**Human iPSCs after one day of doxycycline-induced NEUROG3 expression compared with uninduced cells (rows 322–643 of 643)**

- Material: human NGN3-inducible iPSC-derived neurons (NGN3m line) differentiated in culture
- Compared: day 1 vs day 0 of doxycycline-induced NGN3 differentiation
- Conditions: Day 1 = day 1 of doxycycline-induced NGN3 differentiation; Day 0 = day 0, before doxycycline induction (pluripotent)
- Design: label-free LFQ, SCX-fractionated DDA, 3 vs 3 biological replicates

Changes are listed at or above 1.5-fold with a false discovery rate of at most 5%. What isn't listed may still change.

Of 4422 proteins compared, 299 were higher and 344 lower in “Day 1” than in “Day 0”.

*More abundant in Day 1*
gene	protein id	fold change	replicates agreeing
NDUFAB1	O14561	1.9×	3/3
RPS15	P62841	1.9×	3/3
H1-1	Q02539	1.9×	3/3
TMSB4X	P62328	1.9×	3/3
ARHGAP18	Q8N392	1.9×	3/3
ORC6	Q9Y5N6	1.9×	3/3
EPB41L5	Q9HCM4	1.9×	3/3
ZNF280C	Q8ND82	1.9×	3/3
DPYSL4	O14531	1.9×	3/3
TXN	P10599	1.9×	3/3
LIMA1	Q9UHB6	1.9×	3/3
CYCS	P99999	1.9×	3/3
CFL2	Q9Y281	1.9×	3/3
TES	Q9UGI8	1.9×	3/3
RCOR2	Q8IZ40	1.8×	3/3
PIR	O00625	1.8×	3/3
IGSF8	Q969P0	1.8×	3/3
L1RE1	Q9UN81	1.8×	3/3
NUDT15	Q9NV35	1.8×	3/3
UBE2T	Q9NPD8	1.8×	3/3
MAP1LC3B/MAP1LC3B2	Q9GZQ8	1.8×	3/3
HMGB1/HMGB1P1	P09429	1.8×	3/3
TUBB3	Q13509	1.8×	3/3
GNE	Q9Y223	1.8×	3/3
RAB21	Q9UL25	1.8×	3/3
HSPH1	Q92598	1.8×	3/3
STMN1	P16949	1.8×	3/3
MORF4L2	Q15014	1.8×	2/2
TACC2	E7EMZ9	1.8×	3/3
ZNF608	Q9ULD9	1.8×	3/3
PSMD9	O00233	1.8×	3/3
GAP43	P17677	1.8×	3/3
SRSF6	Q13247	1.8×	3/3
TBCA	O75347	1.8×	3/3
AGFG1	P52594	1.8×	3/3
RAB23	Q9ULC3	1.8×	3/3
TIGAR	Q9NQ88	1.8×	3/3
BCAP31	P51572	1.8×	3/3
SH3GLB1	Q9Y371	1.8×	3/3
ACADSB	P45954	1.8×	3/3
LACTB2	Q53H82	1.7×	3/3
SQLE	Q14534	1.7×	3/3
PIP4K2C	Q8TBX8	1.7×	3/3
ADA	P00813	1.7×	3/3
ZBTB10	Q96DT7	1.7×	3/3
VASP	P50552	1.7×	3/3
H1-4	P10412	1.7×	3/3
DNAJA4	Q8WW22	1.7×	2/2
PON2	Q15165	1.7×	3/3
CHD7	Q9P2D1	1.7×	3/3
HSD17B12	Q53GQ0	1.7×	3/3
DCK	P27707	1.7×	3/3
LUC7L	Q9NQ29	1.7×	3/3
CAPG	P40121	1.7×	3/3
S100A13	Q99584	1.7×	3/3
CEP170	Q5SW79	1.7×	3/3
TRIM32	Q13049	1.7×	3/3
PRDX1	Q06830	1.7×	3/3
FKBP3	Q00688	1.7×	3/3
SH3BGRL	O75368	1.7×	3/3
HMGA1	P17096	1.7×	3/3
PPP1R10	Q96QC0	1.7×	3/3
TBPL1	P62380	1.7×	3/3
FSCN1	Q16658	1.7×	3/3
UBLCP1	Q8WVY7	1.7×	3/3
FHL1	Q13642	1.7×	3/3
LSM6	P62312	1.7×	3/3
STRN3	Q13033	1.6×	3/3
PREB	Q9HCU5	1.6×	3/3
HIP1	O00291	1.6×	3/3
PRPS1	P60891	1.6×	3/3
ELAVL1	Q15717	1.6×	3/3
RNGTT	O60942	1.6×	3/3
FAM107B	Q9H098	1.6×	3/3
SH3GL2	Q99962	1.6×	3/3
PRCP	P42785	1.6×	3/3
SNRNP27	Q8WVK2	1.6×	3/3
CFAP298	P57076	1.6×	3/3
H1-5	P16401	1.6×	3/3
LIN7A	O14910	1.6×	3/3
ITPA	Q9BY32	1.6×	3/3
GLS	O94925	1.6×	3/3
RBM3	P98179	1.6×	3/3
GCNT2	Q8N0V5	1.6×	3/3
H1-10	Q92522	1.6×	3/3
AASDHPPT	Q9NRN7	1.6×	3/3
PTGES3	Q15185	1.6×	3/3
ASMTL	O95671	1.6×	3/3
GLRX	P35754	1.6×	3/3
GABPA	Q06546	1.6×	3/3
HSP90AA1	P07900	1.6×	3/3
SPC24	Q8NBT2	1.6×	3/3
LGMN	Q99538	1.6×	3/3
CDC45	O75419	1.6×	3/3
UBE2S	Q16763	1.6×	3/3
RBBP7	Q16576	1.6×	3/3
SSBP3/SSBP2	Q9BWW4	1.6×	3/3
UBE2D2/UBE2D3	P62837	1.6×	3/3
SRSF7	Q16629	1.6×	3/3
YTHDC1	Q96MU7	1.6×	3/3
MYO6	Q9UM54	1.6×	3/3
SHCBP1	Q8NEM2	1.6×	3/3
RPS20	P60866	1.6×	3/3
CERT1	Q9Y5P4	1.6×	3/3
HINT2	Q9BX68	1.6×	3/3
LUC7L2	Q9Y383	1.6×	3/3
WASL	O00401	1.6×	3/3
NONO	Q15233	1.6×	3/3
ANXA6	P08133	1.6×	3/3
PPP1CC	P36873	1.6×	3/3
CCDC88A	Q3V6T2	1.6×	3/3
HNRNPK	P61978	1.6×	3/3
CDK2	P24941	1.6×	3/3
MAP1S	Q66K74	1.6×	3/3
HOOK3	Q86VS8	1.6×	3/3
VRK1	Q99986	1.6×	3/3
PSMD7	P51665	1.6×	3/3
NDUFA6	P56556	1.6×	3/3
PC	P11498	1.6×	3/3
TERF2	Q15554	1.6×	3/3
DLGAP4	Q9Y2H0	1.6×	3/3
ACTR1B	P42025	1.6×	3/3
DTL	Q9NZJ0	1.6×	3/3
SUCLG1	P53597	1.6×	3/3
FABP5	Q01469	1.6×	3/3
SNX9	Q9Y5X1	1.5×	3/3
OTUB1	Q96FW1	1.5×	3/3
DPYSL2	A0A1C7CYX9	1.5×	3/3
UBA5	Q9GZZ9	1.5×	3/3
H3-3A/H3-5	P84243	1.5×	3/3
FADS1	O60427	1.5×	3/3
TECR	Q9NZ01	1.5×	3/3
SEPTIN7	Q16181	1.5×	3/3
RPL15	P61313	1.5×	3/3
LYPLA2	O95372	1.5×	3/3
ACP1	P24666	1.5×	3/3
EIF1	P41567	1.5×	3/3
HAUS3	Q68CZ6	1.5×	3/3
RNF113A	O15541	1.5×	3/3
PEX14	O75381	1.5×	3/3
ZNF326	Q5BKZ1	1.5×	3/3
MPC2	O95563	1.5×	3/3
PRDX2	P32119	1.5×	3/3
MAPK14	Q16539	1.5×	3/3
KDM1A	O60341	1.5×	3/3
POLA2	Q14181	1.5×	3/3
PALM2AKAP2	Q9Y2D5	1.5×	3/3
MYO5A	G3V394	1.5×	3/3
PML	P29590	1.5×	3/3
HSD17B7	P56937	1.5×	3/3
MTA2	O94776	1.5×	3/3
PTS	Q03393	1.5×	3/3
BCR	P11274	1.5×	3/3
LANCL1	O43813	1.5×	3/3
RPL8	P62917	1.5×	3/3
PHF6	Q8IWS0	1.5×	3/3

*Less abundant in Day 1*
gene	accession	fold change	replicates agreeing
PLCH1	Q4KWH8	1.9×	2/2
TNIK	Q9UKE5	1.9×	2/2
GPATCH4	Q5T3I0	1.8×	3/3
DDX54	Q8TDD1	1.8×	3/3
MYO1C	O00159	1.8×	3/3
RBM47	A0AV96	1.8×	3/3
RNF213	Q63HN8	1.8×	3/3
FKBP10	Q96AY3	1.8×	3/3
SYT1	P21579	1.8×	3/3
E2F4	Q16254	1.8×	3/3
MAP2K6	P52564	1.8×	3/3
AGTPBP1	Q9UPW5	1.8×	3/3
ESRP1	Q6NXG1	1.8×	3/3
BRD3	Q15059	1.8×	3/3
LAMC1	P11047	1.8×	3/3
CPD	O75976	1.8×	3/3
ISYNA1	Q9NPH2	1.8×	3/3
B4DLN1	B4DLN1	1.8×	3/3
ARRB1	P49407	1.8×	3/3
SEMA4C	Q9C0C4	1.8×	3/3
MAPKAPK3	Q16644	1.8×	2/2
LAMTOR5	O43504	1.8×	3/3
DUSP11	O75319	1.8×	3/3
RAPGEF2	A0A2R8YGD3	1.8×	3/3
SLC1A5	Q15758	1.8×	3/3
ZMAT2	Q96NC0	1.8×	3/3
SURF1	Q15526	1.8×	3/3
EIF2AK4	Q9P2K8	1.8×	3/3
NIBAN2	Q96TA1	1.8×	3/3
ARMC9	Q7Z3E5	1.8×	3/3
TK1	P04183	1.8×	3/3
ZNF281	Q9Y2X9	1.8×	3/3
MYO1E	Q12965	1.8×	3/3
AGO2	Q9UKV8	1.8×	3/3
SLC25A1	P53007	1.8×	3/3
ADNP2	Q6IQ32	1.7×	3/3
VRK2	Q86Y07	1.7×	3/3
COX7A2	P14406	1.7×	3/3
STAT2	P52630	1.7×	3/3
ADAM10	O14672	1.7×	3/3
SELENOF	O60613	1.7×	3/3
NFYC	Q13952	1.7×	3/3
EIF2B2	P49770	1.7×	3/3
RAB34	Q9BZG1	1.7×	3/3
CYP2S1	Q96SQ9	1.7×	3/3
STK38L	Q9Y2H1	1.7×	3/3
CAB39	Q9Y376	1.7×	3/3
TCF7L1	Q9HCS4	1.7×	3/3
PCM1	A0A5H1ZRS1	1.7×	3/3
MTERF3	Q96E29	1.7×	3/3
RIGI	O95786	1.7×	3/3
GNL3	Q9BVP2	1.7×	3/3
HOOK1	Q9UJC3	1.7×	3/3
ITPK1	Q13572	1.7×	3/3
CLPTM1	O96005	1.7×	3/3
DHX33	Q9H6R0	1.7×	3/3
ZC3H13	Q5T200	1.7×	3/3
NUDT16L1	Q9BRJ7	1.7×	2/2
GON7	Q9BXV9	1.7×	3/3
NOP10	Q9NPE3	1.7×	3/3
GNG2	P59768	1.7×	3/3
GCSH	P23434	1.7×	3/3
BRD1	O95696	1.7×	3/3
TARS2	Q9BW92	1.7×	3/3
NPC1	O15118	1.7×	3/3
SNTB1	Q13884	1.7×	3/3
EMC2	Q15006	1.7×	3/3
WASHC2A	Q641Q2	1.7×	3/3
EXOSC5	Q9NQT4	1.7×	3/3
AASS	Q9UDR5	1.7×	3/3
ECI2	O75521	1.7×	3/3
PYGL	P06737	1.7×	3/3
CCNB1	P14635	1.7×	3/3
BCAM	P50895	1.7×	3/3
DOCK1	Q14185	1.7×	3/3
SFSWAP	Q12872	1.7×	3/3
RAB12	Q6IQ22	1.7×	3/3
MANBA	O00462	1.7×	2/2
MTIF2	P46199	1.7×	3/3
FBXL18	Q96ME1	1.7×	3/3
LIN28B	Q6ZN17	1.7×	3/3
FYTTD1	Q96QD9	1.7×	3/3
ATP1B3	P54709	1.7×	3/3
MEN1	O00255	1.6×	2/2
TSR1	Q2NL82	1.6×	3/3
INF2	Q27J81	1.6×	2/2
CENPE	Q02224	1.6×	3/3
SMARCC2	F8VXC8	1.6×	3/3
ZNF423	Q2M1K9	1.6×	3/3
CLUH	A0A494C0R8	1.6×	3/3
ZNF106	Q9H2Y7	1.6×	3/3
PDLIM1	O00151	1.6×	3/3
SUOX	P51687	1.6×	3/3
CD200	P41217	1.6×	3/3
TSPYL1	Q9H0U9	1.6×	3/3
DIMT1	Q9UNQ2	1.6×	3/3
ELP3	Q9H9T3	1.6×	3/3
FAM169A	Q9Y6X4	1.6×	3/3
DYSF	O75923	1.6×	3/3
KRT18	P05783	1.6×	3/3
AKAP1	Q92667	1.6×	3/3
ALPL	P05186	1.6×	3/3
NDUFA8	P51970	1.6×	3/3
ARFRP1	Q13795	1.6×	3/3
MIPEP	Q99797	1.6×	3/3
USP8	P40818	1.6×	3/3
QRSL1	Q9H0R6	1.6×	3/3
POMP	Q9Y244	1.6×	3/3
PAWR	Q96IZ0	1.6×	3/3
SZRD1	Q7Z422	1.6×	3/3
ANK2	Q01484	1.6×	3/3
EPHA2	P29317	1.6×	3/3
WASH3P/WASH2P/WASHC1/…	C4AMC7	1.6×	3/3
PPFIA1	Q13136	1.6×	3/3
CENPU	Q71F23	1.6×	3/3
PSMG3	Q9BT73	1.6×	3/3
TRIM25	Q14258	1.6×	3/3
BAG1	Q99933	1.6×	3/3
PACS1	Q6VY07	1.6×	2/2
MAP7D1	Q3KQU3	1.6×	3/3
LRSAM1	Q6UWE0	1.6×	3/3
ARMC6	Q6NXE6	1.6×	3/3
RRS1	Q15050	1.6×	3/3
GCLM	P48507	1.6×	3/3
AATF	Q9NY61	1.6×	3/3
ATAD3A	Q9NVI7	1.6×	3/3
TBC1D4	O60343	1.6×	3/3
PYCARD	Q9ULZ3	1.6×	3/3
UBE2G1	P62253	1.6×	3/3
CLP1	Q92989	1.6×	3/3
LAMTOR3	Q9UHA4	1.6×	3/3
STX6	O43752	1.6×	3/3
FKBP5	Q13451	1.6×	3/3
RBPMS	Q93062	1.6×	3/3
TRAPPC5	Q8IUR0	1.6×	2/2
NBEA	Q8NFP9	1.5×	3/3
STOM	P27105	1.5×	3/3
ADD3	Q9UEY8	1.5×	3/3
CAMK2G	Q13555	1.5×	3/3
ASPH	Q12797	1.5×	3/3
EXD2	Q9NVH0	1.5×	3/3
DDX3Y	O15523	1.5×	3/3
FKBP2	P26885	1.5×	3/3
RPL7L1	Q6DKI1	1.5×	3/3
ATAD1	Q8NBU5	1.5×	3/3
SIPA1L1	O43166	1.5×	3/3
PUS3	Q9BZE2	1.5×	3/3
MTMR12	Q9C0I1	1.5×	3/3
KIF18B	Q86Y91	1.5×	2/2
TCF20	Q9UGU0	1.5×	3/3
KIAA0319L	Q8IZA0	1.5×	2/2
ERLIN2	O94905	1.5×	3/3
TRAPPC6B	Q86SZ2	1.5×	3/3
ECPAS	Q5VYK3	1.5×	3/3
JMJD1C	Q15652	1.5×	3/3
ATP6V1C1	P21283	1.5×	3/3
ARHGEF16	Q5VV41	1.5×	3/3
ZMYND8	A0A087WVZ6	1.5×	3/3
PUS7	Q96PZ0	1.5×	3/3
MACROD1	Q9BQ69	1.5×	2/2
LASP1	Q14847	1.5×	3/3
CHD8	Q9HCK8	1.5×	3/3
SEPTIN10	Q9P0V9	1.5×	3/3
UNC119B	A6NIH7	1.5×	3/3
HEXB	P07686	1.5×	3/3
EHBP1	Q8NDI1	1.5×	3/3